# Mus musculus Psmd11 (26S proteasome non-ATPase regulatory subunit 11) (entries 1 to 252 of 504)

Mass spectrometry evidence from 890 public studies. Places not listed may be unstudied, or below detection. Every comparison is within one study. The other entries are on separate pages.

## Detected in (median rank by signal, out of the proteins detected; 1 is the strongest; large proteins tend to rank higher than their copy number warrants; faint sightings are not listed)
- mini-oocytes; #200 of 6000 (1 study)
- neocortex; #210 of 5100 (1 study)
- LM3 cells; #220 of 5800 (1 study)
- bEnd.3 cells; #230 of 5300 (2 studies, 190 to 270)
- Pfa1 embryonic fibroblasts; #150 of 1900 (1 study)
- spermatocytes; #300 of 7000 (1 study)
- KPK cells; #220 of 3700 (1 study)
- CLU177 cells; #230 of 4100 (1 study)
- iKras PDAC cells; #260 of 5100 (1 study)
- blood progenitor cells; #340 of 8300 (1 study)
- gastruloids; #270 of 5000 (1 study)
- somites; #330 of 7500 (1 study)
- C2C12 cells; #330 of 7200 (1 study)
- head; #310 of 5800 (1 study)
- round spermatids; #330 of 6100 (2 studies, 190 to 460)
- anterior presomitic mesoderm; #360 of 7500 (1 study)
- pericytes; #300 of 5000 (1 study)
- AML cells; #320 of 5600 (1 study)
- liver sinusoidal endothelial cells; #350 of 6500 (1 study)
- B16 cells; #320 of 5600 (1 study)
- embryo head; #370 of 7400 (1 study)
- CGR8 cells; #340 of 6000 (1 study)
- fibroblasts; #350 of 6400 (2 studies, 330 to 370)
- NIH-3T3 cells; #290 of 4300 (9 studies, middle half 260 to 570)
- spermatogonia; #340 of 5900 (2 studies, 190 to 490)
- B16-F10 cells; #380 of 7400 (1 study)
- cortical cultures (Mus musculus with Human alphaherpesvirus 1); #280 of 4100 (1 study)
- reprogrammed hepatocytes; #280 of 3800 (1 study)
- reticulocytes; #200 of 2000 (1 study)
- pluripotent stem cells; #380 of 7000 (1 study)
- cytotoxic T cells; #370 of 6600 (5 studies, 320 to 410)
- preosteoclasts; #340 of 5600 (1 study)
- Ba/F3 cells; #320 of 4900 (3 studies, 300 to 510)
- posterior presomitic mesoderm; #390 of 7400 (1 study)
- bone marrow pro/pre-B cells; #300 of 4200 (1 study)
- cultured hippocampal neurons; #320 of 4400 (1 study)
- lung fibroblasts; #410 of 7100 (1 study)
- blastocyst; #310 of 4200 (5 studies, 99 to 780)
- hippocampal CA pyramidal cell layer; #300 of 3800 (1 study)
- mIMCD-3 cells; #350 of 5100 (2 studies, 290 to 410)
- lung tumor; #350 of 5000 (2 studies, 290 to 400)
- activated B cells; #430 of 7800 (2 studies, 380 to 480)
- bone marrow inflammatory monocytes; #400 of 6700 (1 study)
- dentate gyrus granule cell layer; #300 of 3700 (1 study)
- diaphragm; #390 of 6100 (1 study)
- neural progenitor cells; #250 of 2400 (3 studies, 170 to 290)
- spinal cord neural stem cells; #370 of 5400 (1 study)
- cultured microglia; #440 of 7000 (1 study)
- cortical thymic epithelial cells; #280 of 2900 (1 study)
- RAW264.7 cells (Mus musculus with Streptococcus suis); #280 of 2800 (1 study)
- T-cell blasts; #340 of 4100 (1 study)
- skin fibroblasts; #390 of 5400 (1 study)
- retinal progenitor cells; #370 of 4700 (1 study)
- NCU10K cells; #330 of 3600 (1 study)
- tenocytes; #430 of 6200 (1 study)
- embryonic stem cells; #390 of 4900 (26 studies, middle half 280 to 510)
- embryonic cerebral cortex; #440 of 6200 (2 studies, 420 to 450)
- LLC cells; #410 of 5500 (1 study)
- neuroblastoma tumor; #510 of 8200 (2 studies, 500 to 520)
- MutuDC cells; #460 of 6400 (1 study)
- spleen B cells; #440 of 5900 (2 studies, 390 to 480)
- fetal liver HSPCs; #350 of 3800 (1 study)
- spleen T cells; #330 of 3300 (1 study)
- sperm; #380 of 4200 (3 studies, 270 to 420)
- MPC3 cells; #290 of 2500 (1 study)
- testis; #420 of 5200 (9 studies, middle half 370 to 490)
- primary myoblasts; #420 of 5000 (2 studies)
- lymph node T cells; #500 of 7000 (1 study)
- Th17 cells; #400 of 4600 (2 studies, 300 to 510)
- small cell lung cancer cells; #460 of 5700 (1 study)
- cortical cultures; #310 of 2700 (2 studies, 300 to 320)
- rectus femoris muscle; #320 of 2700 (1 study)
- hepatocellular carcinoma tumor; #200 of 1100 (1 study)
- MH22a cells; #490 of 6300 (1 study)
- cortical projection neurons; #230 of 1400 (1 study)
- lens; #340 of 3100 (2 studies, 280 to 400)
- embryo; #460 of 5400 (2 studies, 320 to 590)
- pancreatic islets; #460 of 5500 (7 studies, 240 to 890)
- cardiac outflow tract; #500 of 6200 (1 study)
- primary neurons; #450 of 5000 (2 studies, 440 to 460)
- Hepa 1-6 cells; #500 of 6100 (2 studies, 72 to 930)
- cortico-hippocampal neurons; #390 of 3800 (1 study)
- GT1-7 cells; #390 of 3700 (1 study)
- ileum (Mus musculus with Schistosoma mansoni); #210 of 1100 (1 study)
- tail tendon; #320 of 2300 (1 study)
- ML-1 cells; #550 of 7000 (1 study)
- activated T cells; #320 of 2300 (1 study)
- immortalized macrophages; #390 of 3400 (2 studies, 170 to 610)
- pre-B cells; #360 of 3000 (2 studies, 340 to 390)
- CD4+ T cells; #520 of 6100 (9 studies, middle half 420 to 620)
- RAW264.7 cells; #410 of 3800 (6 studies, 130 to 890)
- muscle; #400 of 3500 (2 studies, 340 to 450)
- colon (Mus musculus with Citrobacter rodentium); #460 of 4700 (1 study)
- N9 microglia; #540 of 6300 (1 study)
- B cells; #530 of 6000 (3 studies, 470 to 780)
- preCFU-E bone marrow progenitors; #450 of 4400 (1 study)
- natural killer cells; #460 of 4600 (2 studies, 420 to 490)
- Th2 cells; #580 of 7200 (2 studies, 290 to 870)
- kidney medullary cells; #440 of 4200 (1 study)
- spinal cord macrophages; #640 of 8400 (1 study)
- lung adenocarcinoma cells; #520 of 5500 (1 study)
- Hoxb8-FL cells; #360 of 2600 (1 study)
- CD8+ T cells; #570 of 6500 (15 studies, middle half 390 to 630)
- dorsal root ganglion; #630 of 7900 (3 studies, 560 to 820)
- spinal cord stem cell cultures; #500 of 4900 (1 study)
- full-grown oocytes; #400 of 3200 (2 studies, 310 to 500)
- thymus; #630 of 7800 (3 studies, 270 to 640)
- T cells; #510 of 5100 (4 studies, 390 to 910)
- Pfa1 cells; #460 of 4100 (1 study)
- activated splenocytes; #510 of 5000 (1 study)
- cortical neurons (Mus musculus with West Nile virus); #500 of 4800 (1 study)
- neural stem cells; #430 of 3600 (4 studies, 240 to 620)
- hematopoietic progenitor cells; #590 of 6600 (1 study)
- pancreatic epithelial cells; #540 of 5400 (1 study)
- preMegE bone marrow progenitors; #480 of 4200 (1 study)
- alveolar macrophages; #470 of 4000 (1 study)
- BV-2 cells; #570 of 6000 (5 studies, 300 to 780)
- alveolar type 2 cells; #450 of 3700 (1 study)
- hippocampal neurons; #640 of 7300 (2 studies, 490 to 790)
- cardiac endothelial cells; #350 of 2100 (1 study)
- KP-1 cells; #460 of 3600 (1 study)
- peripheral nerve; #410 of 2900 (1 study)
- embryonic fibroblasts; #530 of 4800 (26 studies, middle half 330 to 680)
- AML12 cells; #480 of 4100 (3 studies, 310 to 780)
- ovary; #630 of 6900 (2 studies, 580 to 680)
- cortical astrocytes; #470 of 3900 (2 studies, 380 to 570)
- pancreatic cancer organoids; #540 of 5100 (1 study)
- bone marrow neutrophils; #490 of 4000 (3 studies, 420 to 1000)
- NSC-34 cells; #610 of 6300 (1 study)
- muscle satellite cells; #400 of 2700 (1 study)
- spleen; #610 of 6100 (13 studies, middle half 390 to 870)
- cancer-associated fibroblasts; #580 of 5500 (1 study)
- calvarial osteoblasts; #550 of 4800 (1 study)
- BMA3.1A7 cells; #590 of 5500 (1 study)
- lung neutrophils; #510 of 4000 (2 studies, 430 to 580)
- late 2-cell embryo; #580 of 5200 (2 studies, 460 to 710)
- rod photoreceptors; #260 of 1100 (1 study)
- lymph node fibroblastic reticular cells; #430 of 2800 (1 study)
- morula; #400 of 2400 (4 studies, 350 to 560)
- dorsal root ganglion macrophages; #360 of 1900 (1 study)
- mixed forebrain culture; #480 of 3300 (1 study)
- J774A.1 cells; #640 of 5900 (1 study)
- naive CD4+ T cells; #490 of 3500 (4 studies, 360 to 1300)
- TtT/GF cells; #370 of 2000 (1 study)
- forepaw; #490 of 3500 (1 study)
- paw skin; #710 of 6900 (2 studies, 700 to 720)
- MII oocytes; #620 of 5200 (3 studies, 480 to 670)
- Hoxb8-derived macrophages; #620 of 5100 (2 studies, 450 to 780)
- Neuro-2a cells; #620 of 5200 (4 studies, 430 to 870)
- astrocytes; #720 of 6800 (2 studies, 180 to 1300)
- ileum; #540 of 3800 (2 studies, 410 to 670)
- pancreatic beta cells; #460 of 2700 (2 studies, 290 to 630)
- left atrium; #640 of 5300 (2 studies, 510 to 770)
- cortical neurons; #620 of 4900 (9 studies, middle half 420 to 680)
- back skin; #530 of 3600 (1 study)
- distal colon; #690 of 6000 (1 study)
- marginal zone B cells; #630 of 4900 (1 study)
- hepatoma cells; #830 of 8600 (1 study)
- late 1-cell embryo; #650 of 5200 (2 studies, 560 to 740)
- splenic marginal zone B cells; #630 of 4900 (1 study)
- glomeruli; #900 of 9700 (1 study)
- 8-cell embryo; #400 of 1900 (4 studies, 340 to 460)
- sublingual gland; #570 of 3900 (1 study)
- soleus muscle; #600 of 4200 (7 studies, 370 to 960)
- right atrium; #680 of 5500 (2 studies, 600 to 760)
- Y1 cells; #540 of 3400 (1 study)
- muscle-tendon junction; #540 of 3400 (1 study)
- nucleus pulposus; #610 of 4300 (1 study)
- C2C12 myoblasts; #390 of 1700 (1 study)
- skeletal muscle fibers; #360 of 1500 (3 studies, 130 to 830)
- thoracic aorta; #830 of 7900 (1 study)
- thalamus; #880 of 8800 (1 study)
- neural retina; #740 of 6200 (2 studies, 710 to 780)
- Hoxb8 progenitor cells; #650 of 4800 (1 study)
- hippocampal slice culture; #400 of 1800 (1 study)
- naive CD8+ T cells; #650 of 4700 (2 studies, 580 to 720)
- forebrain excitatory neurons; #650 of 4700 (1 study)
- Paneth cells; #650 of 4600 (1 study)
- bone marrow-derived macrophages; #580 of 3600 (13 studies, middle half 570 to 820)
- osteoclasts; #570 of 3400 (1 study)
- heart left ventricle; #520 of 2900 (7 studies, 300 to 640)
- oocytes and preimplantation embryos; #500 of 2600 (1 study)
- pancreas; #680 of 4800 (4 studies, 450 to 1100)
- immortalized bone marrow-derived macrophages; #650 of 4400 (5 studies, 160 to 1000)
- submandibular gland; #610 of 3900 (1 study)
- 3T3-L1 adipocytes; #540 of 3000 (1 study)
- proximal colon; #760 of 5900 (1 study)
- liver endothelial cells; #630 of 4100 (1 study)
- colon; #570 of 3300 (12 studies, middle half 480 to 770)
- IMG microglial cells; #880 of 7700 (2 studies, 710 to 1000)
- skeletal muscle; #570 of 3200 (16 studies, middle half 430 to 870)
- bone marrow; #670 of 4400 (4 studies, 540 to 740)
- lung tumor-derived cells; #430 of 1800 (1 study)
- macrophages; #750 of 5500 (2 studies, 620 to 870)
- glomerular endothelial cells; #640 of 4000 (1 study)
- kidney tubules; #800 of 6100 (2 studies, 740 to 860)
- CT26 cells; #470 of 2100 (1 study)
- MEF cells; #740 of 5100 (1 study)
- bone marrow monocytes; #660 of 4100 (1 study)
- inhibitory forebrain neurons; #630 of 3800 (1 study)
- left ventricle; #710 of 4700 (6 studies, 540 to 1000)
- liver; #700 of 4500 (95 studies, middle half 550 to 940)
- pancreatic cancer cells; #900 of 7100 (1 study)
- right ventricle; #730 of 4800 (4 studies, 640 to 1100)
- podocytes; #790 of 5500 (2 studies, 630 to 960)
- Paneth cells (Mus musculus with Salmonella enterica); #730 of 4600 (1 study)
- microglia; #810 of 5600 (10 studies, middle half 730 to 1100)
- 4-cell embryo; #450 of 1700 (4 studies, 360 to 610)
- prefrontal cortex; #820 of 5600 (4 studies, 630 to 1100)
- peritoneal macrophages; #900 of 6800 (1 study)
- lens fiber cells; #530 of 2300 (1 study)
- gastrocnemius muscle; #610 of 3100 (6 studies, 210 to 760)
- germinal vesicle oocytes; #680 of 3800 (2 studies, 550 to 810)
- subcutaneous adipose tissue; #890 of 6200 (2 studies, 680 to 1100)
- colon epithelial cells; #780 of 4700 (5 studies, 260 to 810)
- forearm bone; #910 of 6400 (1 study)
- splenic red pulp macrophages; #920 of 6400 (1 study)
- 2-cell embryo; #490 of 1800 (2 studies, 490 to 500)
- epididymal white adipose tissue; #800 of 4800 (5 studies, 280 to 1100)
- heart infarct border zone; #620 of 2900 (1 study)
- femur; #910 of 6200 (1 study)
- intestinal organoids; #780 of 4600 (3 studies, 400 to 790)
- mammary tumor cells; #610 of 2800 (2 studies, 310 to 910)
- intestinal crypts; #720 of 3800 (2 studies, 610 to 830)
- EpH4 cells; #500 of 1800 (1 study)
- mesangial cells; #690 of 3500 (1 study)
- large intestine; #1000 of 7300 (1 study)
- C2C12 myotubes; #720 of 3700 (4 studies, 670 to 780)
- tendon; #650 of 3000 (2 studies, 620 to 680)
- midbrain; #850 of 5100 (1 study)
- sciatic nerve; #880 of 5500 (6 studies, 290 to 2200)
- leukemia stem cells; #930 of 6100 (2 studies, 740 to 1100)
- peritoneal exudate cells; #830 of 4700 (1 study)
- cerebral cortex; #810 of 4500 (15 studies, middle half 720 to 930)
- visceral adipose tissue; #960 of 6300 (2 studies, 690 to 1200)
- bone marrow-derived dendritic cells; #650 of 2900 (2 studies, 640 to 660)
- gonadal adipose tissue; #970 of 6400 (1 study)
- hematopoietic stem cells; #470 of 1500 (3 studies, 400 to 840)
- kidney glomerulus; #1100 of 8800 (1 study)
- striatum; #870 of 5100 (9 studies, middle half 750 to 1100)
- 1-cell embryo; #550 of 2000 (2 studies, 510 to 580)
- Hoxb8-derived neutrophils; #760 of 3900 (1 study)
- bone marrow-derived dendritic cells (Mus musculus with Murine coronavirus); #620 of 2600 (1 study)
- hepatocytes; #770 of 3900 (5 studies, 360 to 1400)
- MIN6 cells; #920 of 5600 (2 studies, 310 to 1500)
- mast cells; #1000 of 6600 (1 study)
- pelvis; #970 of 6100 (1 study)
- γδT17 cells; #970 of 6100 (1 study)
- skin; #640 of 2600 (4 studies, 470 to 850)
- granulosa cells; #710 of 3200 (1 study)
- stomach; #1100 of 7700 (3 studies, 560 to 1200)
- brainstem; #890 of 5000 (2 studies, 450 to 1300)